== Proteins in the detergent-insoluble fraction of mouse lung on a normal chow diet (1 to 195 of 1958) ==

Lungs from mice fed standard chow were homogenized in a buffer containing SDS and deoxycholate and then centrifuged. This sample is the material left in the pellet. It is expected to be enriched in extracellular matrix, cytoskeleton and chromatin compared with the soluble supernatant. The mice were the lean controls in a study of how diet-induced obesity remodels the lung.

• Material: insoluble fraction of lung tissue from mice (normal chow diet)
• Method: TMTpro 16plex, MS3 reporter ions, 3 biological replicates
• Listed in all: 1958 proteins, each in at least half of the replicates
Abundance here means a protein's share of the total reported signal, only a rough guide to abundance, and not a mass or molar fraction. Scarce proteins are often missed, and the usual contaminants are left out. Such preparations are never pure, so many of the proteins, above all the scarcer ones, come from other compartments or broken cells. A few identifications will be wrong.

Hbb-b1 (Hemoglobin subunit beta-1): 17%; Actg1/Actb (Actin, cytoplasmic 2): 4.7%, annotated in: cytoplasm and cytoskeleton; Alb (Albumin): 2.6%, annotated in: secreted; Ahnak (AHNAK nucleoprotein): 2.6%; Hba (Hemoglobin subunit alpha): 2.4%; H2bc12/H2bc7/Hist1h2bp/… (Histone H2B type 1-K): 1.6%, annotated in: nucleus and chromosome; Sptan1 (Spectrin alpha chain, non-erythrocytic 1): 1.3%, annotated in: cytoplasm and cytoskeleton; Cbr2 (Carbonyl reductase [NADPH] 2): 1.3%, annotated in: mitochondrion; Myh9 (Myosin-9): 1.2%, annotated in: cytoplasm and cytoskeleton; Cav1 (Caveolin-1): 1.1%, annotated in: Golgi and cell membrane; Vim (Vimentin): 1%, annotated in: cytoplasm and cytoskeleton; Sptbn1 (Spectrin beta chain, non-erythrocytic 1): 0.95%, annotated in: cytoplasm and cytoskeleton.
Msn (Moesin): 0.89%, annotated in: cell membrane and cytoplasm; H1-3 (Histone H1.3): 0.82%, annotated in: nucleus and chromosome; Flna (Filamin-A): 0.77%, annotated in: cytoplasm and cell cortex; Actc1/Acta1 (Actin, alpha cardiac muscle 1): 0.75%, annotated in: cytoplasm and cytoskeleton; Myh14 (Myosin-14): 0.72%; Scgb1a1 (Uteroglobin): 0.67%, annotated in: secreted; H4c1 (Histone H4): 0.67%, annotated in: nucleus and chromosome; S100a8 (Protein S100-A8): 0.61%, annotated in: secreted and cytoplasm; Tuba1c/Tuba1a/Tuba1b/… (Tubulin alpha-1C chain): 0.59%, annotated in: cytoplasm and cytoskeleton; Anxa2 (Annexin A2): 0.57%, annotated in: secreted and extracellular space; Prdx6 (Peroxiredoxin-6): 0.54%, annotated in: cytoplasm and lysosome; H3c2/H3c1 (Histone H3.2): 0.54%, annotated in: nucleus and chromosome.
Tln1 (Talin-1): 0.53%, annotated in: cell projection and ruffle membrane; Anxa6 (Annexin A6): 0.53%, annotated in: cytoplasm and melanosome; Vcl (Vinculin): 0.52%, annotated in: cell membrane and cell junction; Serpina1a (Alpha-1-antitrypsin 1-1): 0.5%, annotated in: secreted; Myl6 (Myosin light polypeptide 6): 0.49%; Aldh1a1 (Aldehyde dehydrogenase 1A1): 0.46%, annotated in: cytoplasm and cytosol; Anxa5 (Annexin A5): 0.46%; Sod1 (Superoxide dismutase [Cu-Zn]): 0.46%, annotated in: cytoplasm and nucleus; Pzp (Pregnancy zone protein): 0.45%, annotated in: secreted; Aldh2 (Aldehyde dehydrogenase, mitochondrial): 0.44%, annotated in: mitochondrion; Cavin2 (Caveolae-associated protein 2): 0.42%, annotated in: cytoplasm and cytosol; Dpysl2 (Dihydropyrimidinase-related protein 2): 0.41%, annotated in: cytoplasm and cytosol.
H2ax (Histone H2AX): 0.41%, annotated in: nucleus and chromosome; Hspa8 (Heat shock cognate 71 kDa protein): 0.41%, annotated in: cytoplasm and melanosome; Eef1a1 (Elongation factor 1-alpha 1): 0.39%, annotated in: cytoplasm and nucleus; Myh10 (Myosin-10): 0.38%, annotated in: cell projection and lamellipodium; Krt7 (Keratin, type II cytoskeletal 7): 0.38%; Actn4 (Alpha-actinin-4): 0.36%, annotated in: nucleus and cytoplasm; Tf (Serotransferrin): 0.34%, annotated in: secreted; Plec (Plectin): 0.34%, annotated in: cytoplasm and cytoskeleton; Anxa1 (Annexin A1): 0.32%, annotated in: nucleus and cytoplasm; Apoa1 (Apolipoprotein A-I): 0.31%, annotated in: secreted; Lmna (Prelamin-A/C): 0.3%, annotated in: nucleus and nucleoplasm; Krt19 (Keratin, type I cytoskeletal 19): 0.3%.
Ehd2 (EH domain-containing protein 2): 0.3%, annotated in: cell membrane and membrane; Cavin1 (Caveolae-associated protein 1): 0.3%, annotated in: membrane and caveola; Hspa5 (Endoplasmic reticulum chaperone BiP): 0.29%, annotated in: endoplasmic reticulum and melanosome; Sec14l3 (SEC14-like 3 (S. cerevisiae)): 0.29%; Inmt (Indolethylamine N-methyltransferase): 0.28%, annotated in: cytoplasm; Myl12b (Myosin regulatory light chain 12B): 0.28%; Krt8 (Keratin, type II cytoskeletal 8): 0.28%, annotated in: cytoplasm and nucleus; Serpina3k (Serine protease inhibitor A3K): 0.27%, annotated in: secreted; Hist1h2ap/Hist1h2ao/Hist1h2an/… (Histone H2A type 1-P): 0.27%, annotated in: nucleus and chromosome; S100a9 (Protein S100-A9): 0.26%, annotated in: secreted and cytoplasm; Selenbp1/Selenbp2 (Methanethiol oxidase): 0.26%, annotated in: nucleus and cytoplasm; Gapdh (Glyceraldehyde-3-phosphate dehydrogenase): 0.26%, annotated in: cytoplasm and cytosol.
Rrbp1 (Ribosome-binding protein 1): 0.25%, annotated in: endoplasmic reticulum; Cd36 (Platelet glycoprotein 4): 0.24%, annotated in: cell membrane and apical cell membrane; Hsp90ab1 (Heat shock protein HSP 90-beta): 0.24%, annotated in: cytoplasm and melanosome; Prx (Periaxin): 0.24%, annotated in: cell membrane and cell junction; Tubb4b (Tubulin beta-4B chain): 0.23%, annotated in: cytoplasm and cytoskeleton; Gstm1 (Glutathione S-transferase Mu 1): 0.22%, annotated in: cytoplasm; Tpm1 (Tropomyosin alpha-1 chain): 0.22%, annotated in: cytoplasm and cytoskeleton; Lmnb1 (Lamin-B1): 0.21%, annotated in: nucleus; Cltc (Clathrin heavy chain 1): 0.21%, annotated in: cytoplasmic vesicle membrane and membrane; Cfl1 (Cofilin-1): 0.21%, annotated in: nucleus and cytoplasm; Gsn (Gelsolin): 0.21%, annotated in: cytoplasm and cytoskeleton; Iqgap1 (Ras GTPase-activating-like protein IQGAP1): 0.21%, annotated in: cell membrane and nucleus.
Anxa3 (Annexin A3): 0.21%; Ppia (Peptidyl-prolyl cis-trans isomerase A): 0.2%, annotated in: cytoplasm and secreted; Itgb1 (Integrin beta-1): 0.2%, annotated in: cell membrane and cell projection; Ager (Advanced glycosylation end product-specific receptor): 0.2%, annotated in: cell membrane and cell projection; Tagln2 (Transgelin-2): 0.2%; Mug1 (Murinoglobulin-1): 0.2%, annotated in: secreted; Eno1 (Alpha-enolase): 0.19%, annotated in: cytoplasm and cell membrane; Serpina1e (Alpha-1-antitrypsin 1-5): 0.19%, annotated in: secreted; Dync1h1 (Cytoplasmic dynein 1 heavy chain 1): 0.19%, annotated in: cytoplasm and cytoskeleton; Ca2 (Carbonic anhydrase 2): 0.19%, annotated in: cytoplasm and cell membrane; Pdia3 (Protein disulfide-isomerase A3): 0.18%, annotated in: endoplasmic reticulum and melanosome; Hsp90b1 (Endoplasmin): 0.18%, annotated in: endoplasmic reticulum and sarcoplasmic reticulum lumen.
Bgn (Biglycan): 0.18%, annotated in: secreted and extracellular space; P4hb (Protein disulfide-isomerase): 0.18%, annotated in: endoplasmic reticulum and melanosome; Vdac1 (Non-selective voltage-gated ion channel VDAC1): 0.18%, annotated in: mitochondrion and cell membrane; Sftpa1 (Pulmonary surfactant-associated protein A): 0.18%, annotated in: secreted and extracellular space; Tmsb10/Tmsb4x (Thymosin beta-10): 0.17%, annotated in: cytoplasm and cytoskeleton; Tgm2 (Protein-glutamine gamma-glutamyltransferase 2): 0.17%, annotated in: cytoplasm and cytosol; Ehd4 (EH domain-containing protein 4): 0.17%, annotated in: early endosome membrane and recycling endosome membrane; Myof (Myoferlin): 0.17%, annotated in: cell membrane and nucleus; Ces1d (Carboxylesterase 1D): 0.17%, annotated in: endoplasmic reticulum and cytoplasm; Lum (Lumican): 0.17%, annotated in: secreted and extracellular space; Krt18 (Keratin, type I cytoskeletal 18): 0.17%, annotated in: nucleus and cytoplasm; Actn1 (Alpha-actinin-1): 0.16%, annotated in: cytoplasm and cytoskeleton.
Nid1 (Nidogen-1): 0.16%, annotated in: secreted and extracellular space; Myh11 (Myosin-11): 0.16%, annotated in: melanosome and cytoplasm; Prdx1 (Peroxiredoxin-1): 0.16%, annotated in: cytoplasm; H1-0 (Histone H1.0): 0.16%, annotated in: nucleus and chromosome; Serpina1d (Alpha-1-antitrypsin 1-4): 0.16%, annotated in: secreted; Myo1c (Unconventional myosin-Ic): 0.16%, annotated in: cytoplasm and nucleus; Atp5f1b (ATP synthase F(1) complex catalytic subunit beta, mitochondrial): 0.16%, annotated in: mitochondrion; Uba52/Rps27a/Ubb/… (Ubiquitin-ribosomal protein eL40 fusion protein): 0.16%, annotated in: cytoplasm and nucleus; Clic5 (Chloride intracellular channel protein 5): 0.15%, annotated in: Golgi and cytoplasm; Tkt (Transketolase): 0.15%; Hspd1 (60 kDa heat shock protein, mitochondrial): 0.15%, annotated in: mitochondrion; Spta1 (Spectrin alpha chain, erythrocytic 1): 0.15%, annotated in: cytoplasm and cytoskeleton.
Bcam (Basal cell adhesion molecule): 0.15%, annotated in: cell membrane; Ywhae (14-3-3 protein epsilon): 0.15%, annotated in: nucleus and cytoplasm; Slc25a4 (ADP/ATP translocase 1): 0.14%, annotated in: mitochondrion and membrane; Tagln (Transgelin): 0.14%, annotated in: cytoplasm; C3 (Complement C3): 0.14%, annotated in: secreted and cell surface; Prdx2 (Peroxiredoxin-2): 0.14%, annotated in: cytoplasm; Ywhaz (14-3-3 protein zeta/delta): 0.14%, annotated in: cytoplasm and melanosome; Tns1 (Tensin-1): 0.14%, annotated in: cell surface and cell junction; Fga (Fibrinogen alpha chain): 0.14%, annotated in: secreted; Anxa4 (Annexin A4): 0.14%, annotated in: zymogen granule membrane; Calr (Calreticulin): 0.14%, annotated in: endoplasmic reticulum and cytoplasm; Ehd1 (EH domain-containing protein 1): 0.14%, annotated in: recycling endosome membrane and early endosome membrane.
Postn (Periostin): 0.14%, annotated in: Golgi and secreted; S100a6 (Protein S100-A6): 0.13%, annotated in: nucleus and cytoplasm; Txn (Thioredoxin): 0.13%, annotated in: nucleus and cytoplasm; Immt (MICOS complex subunit Mic60): 0.13%, annotated in: mitochondrion; Des (Desmin): 0.13%, annotated in: cytoplasm and myofibril; Crip2 (Cysteine-rich protein 2): 0.13%; Flnb (Filamin-B): 0.12%, annotated in: cytoplasm and cell cortex; Atp5f1a (ATP synthase F(1) complex subunit alpha, mitochondrial): 0.12%, annotated in: mitochondrion and cell membrane; Dpep1 (Dipeptidase 1): 0.12%, annotated in: apical cell membrane and cell projection; Pkm (Pyruvate kinase PKM): 0.12%, annotated in: cytoplasm and nucleus; Pfn1 (Profilin-1): 0.12%, annotated in: cytoplasm and cytoskeleton; Ace (Angiotensin-converting enzyme): 0.12%, annotated in: cell membrane and cytoplasm.
Lcp1 (Plastin-2): 0.12%, annotated in: cytoplasm and cytoskeleton; Vcp (Transitional endoplasmic reticulum ATPase): 0.12%, annotated in: cytoplasm and cytosol; Fasn (Fatty acid synthase): 0.12%, annotated in: cytoplasm and melanosome; Septin7 (Septin-7): 0.11%, annotated in: cytoplasm and chromosome; Arhgdia (Rho GDP-dissociation inhibitor 1): 0.11%, annotated in: cytoplasm; Sptb (Spectrin beta chain, erythrocytic): 0.11%, annotated in: cytoplasm and cytoskeleton; Dcn (Decorin): 0.11%, annotated in: secreted and extracellular space; Myh6/Myh7 (Myosin-6): 0.11%, annotated in: cytoplasm and myofibril; Lamc1 (Laminin subunit gamma-1): 0.11%, annotated in: secreted and extracellular space; Aco2 (Aconitate hydratase, mitochondrial): 0.11%, annotated in: mitochondrion; Ncl (Nucleolin): 0.11%, annotated in: nucleus and nucleolus; Col1a1 (Collagen alpha-1(I) chain): 0.11%, annotated in: secreted and extracellular space.
Fgb (Fibrinogen beta chain): 0.11%, annotated in: secreted; Por (NADPH--cytochrome P450 reductase): 0.1%, annotated in: endoplasmic reticulum; Tjp1 (Tight junction protein 1): 0.1%, annotated in: cell membrane and cell junction; Nme2 (Nucleoside diphosphate kinase B): 0.1%, annotated in: cytoplasm and cell projection; Gpi (Glucose-6-phosphate isomerase): 0.1%, annotated in: cytoplasm and secreted; Ctnna1 (Catenin alpha-1): 0.1%, annotated in: cytoplasm and cytoskeleton; Pgk1 (Phosphoglycerate kinase 1): 0.1%, annotated in: cytoplasm and cytosol; Col6a3 (Collagen alpha-3(VI) chain): 0.1%; Hp (Haptoglobin): 0.099%, annotated in: secreted; Lamc2 (Laminin subunit gamma-2): 0.095%, annotated in: secreted and extracellular space; Hnrnpa2b1 (Heterogeneous nuclear ribonucleoproteins A2/B1): 0.095%, annotated in: nucleus and nucleoplasm; Itga8 (Integrin alpha-8): 0.094%, annotated in: membrane and cell membrane.
Mfap4 (Microfibril-associated glycoprotein 4): 0.094%, annotated in: secreted and extracellular space; Eef2 (Elongation factor 2): 0.094%, annotated in: cytoplasm and nucleus; Ezr (Ezrin): 0.093%, annotated in: apical cell membrane and cell projection; Hsp90aa1 (Heat shock protein HSP 90-alpha): 0.093%, annotated in: nucleus and cytoplasm; Calm3/Calm2/Calm1/… (Calmodulin-3): 0.092%, annotated in: cytoplasm and cytoskeleton; Bcap31 (B-cell receptor-associated protein 31): 0.09%, annotated in: endoplasmic reticulum; Hspg2 (Basement membrane-specific heparan sulfate proteoglycan core protein): 0.09%, annotated in: secreted and extracellular space; Chil3/Chil4 (Chitinase-like protein 3): 0.09%, annotated in: secreted and rough endoplasmic reticulum lumen; Hspb1 (Heat shock protein beta-1): 0.089%, annotated in: cytoplasm and nucleus; Tpi1 (Triosephosphate isomerase): 0.089%, annotated in: cytoplasm; Taldo1 (Transaldolase): 0.088%, annotated in: nucleus and cytoplasm; Serpinh1 (Serpin H1): 0.088%, annotated in: endoplasmic reticulum.
Serpinc1 (Antithrombin-III): 0.088%, annotated in: secreted and extracellular space; Acaa2 (3-ketoacyl-CoA thiolase, mitochondrial): 0.086%, annotated in: mitochondrion; Nherf2 (Na(+)/H(+) exchange regulatory cofactor NHE-RF2): 0.086%, annotated in: endomembrane system and nucleus; Cdc42 (Cell division control protein 42 homolog): 0.085%, annotated in: cell membrane and midbody; Tppp3 (Tubulin polymerization-promoting protein family member 3): 0.085%, annotated in: cytoplasm and cytoskeleton; Slc4a1 (Band 3 anion transport protein): 0.085%, annotated in: cell membrane and basolateral cell membrane; Fmo2 (Dimethylaniline monooxygenase [N-oxide-forming] 2): 0.084%, annotated in: microsome membrane and endoplasmic reticulum; Icam1 (Intercellular adhesion molecule 1): 0.084%, annotated in: membrane; Lama3 (Laminin subunit alpha-3): 0.083%, annotated in: secreted and extracellular space; Macf1 (Microtubule-actin cross-linking factor 1, isoforms 1/2/3/4): 0.082%, annotated in: cytoplasm and cytoskeleton; Aldoa (Fructose-bisphosphate aldolase A): 0.082%, annotated in: cytoplasm and myofibril; Cat (Catalase): 0.081%, annotated in: peroxisome.
Acat1 (Acetyl-CoA acetyltransferase, mitochondrial): 0.08%, annotated in: mitochondrion; Pakap (PALM2-AKAP2 fusion protein): 0.08%, annotated in: apical cell membrane; Rdx (Radixin): 0.08%, annotated in: cell membrane and cytoplasm; Tmod3 (Tropomodulin-3): 0.079%, annotated in: cytoplasm and cytoskeleton; Utrn (Utrophin): 0.079%; Tubb5 (Tubulin beta-5 chain): 0.078%, annotated in: cytoplasm and cytoskeleton; Uba1 (Ubiquitin-like modifier-activating enzyme 1): 0.078%, annotated in: cytoplasm and mitochondrion; Myo1b (Unconventional myosin-Ib): 0.078%; Lamb2 (Laminin subunit beta-2): 0.077%, annotated in: secreted and extracellular space; Mdh2 (Malate dehydrogenase, mitochondrial): 0.077%, annotated in: mitochondrion; Mme (Neprilysin): 0.077%, annotated in: cell membrane; Pls3 (Plastin-3): 0.077%, annotated in: cytoplasm.
Hadha (Trifunctional enzyme subunit alpha, mitochondrial): 0.077%, annotated in: mitochondrion; Hk1 (Hexokinase-1): 0.077%, annotated in: mitochondrion and cytoplasm; Mb (Myoglobin): 0.076%, annotated in: cytoplasm and sarcoplasm.

Hemoglobin and albumin rank near the top because lung is highly vascular and retains blood. Lung cell types are represented by caveolae proteins (Cav1, Cavin1, Cavin2), which are abundant in alveolar type I and endothelial cells, by the club-cell secretoglobin Scgb1a1, and by the airway epithelial keratins Krt7 and Krt19. The neutrophil protein S100-A8 is also present.